# KRAS proto-onco, GTPase (KRAS) in Bos taurus [A0A3Q1LMP2]

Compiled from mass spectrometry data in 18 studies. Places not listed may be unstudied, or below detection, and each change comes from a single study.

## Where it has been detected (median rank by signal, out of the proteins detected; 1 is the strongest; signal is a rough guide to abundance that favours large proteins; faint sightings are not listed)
milk (Bos mutus with Bos taurus)	no. 200 of 410 (1 study)
milk somatic cells	no. 400 of 1500 (1 study)
milk	no. 210 of 410 (1 study)
cerebral cortex	no. 620 of 1200 (1 study)
submandibular gland	no. 1100 of 3100 (1 study)
blastocyst	no. 1100 of 2300 (1 study)
kidney	no. 1700 of 5200 (1 study)
Brie cheese (microbial community with Bos taurus)	no. 910 of 1400 (1 study)
anterior pituitary	no. 1700 of 3800 (1 study)
granulosa cells	no. 1900 of 4100 (1 study)
myoblasts	no. 2100 of 4800 (1 study)
arcuate nucleus	no. 2800 of 4300 (1 study)

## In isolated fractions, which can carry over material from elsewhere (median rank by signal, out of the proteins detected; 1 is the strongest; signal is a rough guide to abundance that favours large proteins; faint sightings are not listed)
infant formula, extracellular vesicles	no. 89 of 480 (1 study)
milk, extracellular vesicles	no. 94 of 490 (1 study)
rod outer segments, membranes	no. 240 of 2900 (1 study)
uterine fluid, extracellular vesicles	no. 210 of 2100 (1 study)
lens cortex, insoluble fraction	no. 190 of 1200 (1 study)
heart, mitochondria	no. 480 of 3500 (1 study)
seminal plasma, extracellular vesicles	no. 420 of 1800 (1 study)

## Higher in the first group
conventional differentiation medium vs undifferentiated myoblasts in myoblast medium [primary bovine myoblast lines derived from skeletal muscle and expanded in culture]: 1.5× (n=2)

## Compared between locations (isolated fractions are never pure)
outer cortex region 1 vs outer cortex region 2 [insoluble fraction of lens cortex fiber cells from bovine lenses]: 2.4× lower (n=4)